# Amuc_1689, Dihydrolipoyl dehydrogenase, Akkermansia muciniphila

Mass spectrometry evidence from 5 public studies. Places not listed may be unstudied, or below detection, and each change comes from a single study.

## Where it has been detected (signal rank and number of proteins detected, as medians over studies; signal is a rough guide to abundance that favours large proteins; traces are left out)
- cultured cells [#200 of 710 (3 studies, 190 to 980)]
- feces (Mus musculus with Bacteroides caecimuris with Akkermansia muciniphila) [#640 of 3900 (1 study)]

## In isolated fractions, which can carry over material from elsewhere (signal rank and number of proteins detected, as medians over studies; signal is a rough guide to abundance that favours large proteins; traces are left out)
- cultured cells, EV-free supernatant [#90 of 1000 (1 study)]

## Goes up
- feces of gnotobiotic mice colonized with Bacteroides caecimuris; added Akkermansia muciniphila vs Bacteroides caecimuris alone, in control mice: quantified only in wild type, +Akkermansia (n=6)
- feces of gnotobiotic mice colonized with Bacteroides caecimuris; added Akkermansia muciniphila vs Bacteroides caecimuris alone, in Hsp60-deleted mice: quantified only in Hsp60 deletion, +Akkermansia (n=6)

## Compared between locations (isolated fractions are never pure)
- secreted fractions of Akkermansia muciniphila culture medium; extracellular vesicles vs EV-free supernatant: 11× lower (n=3)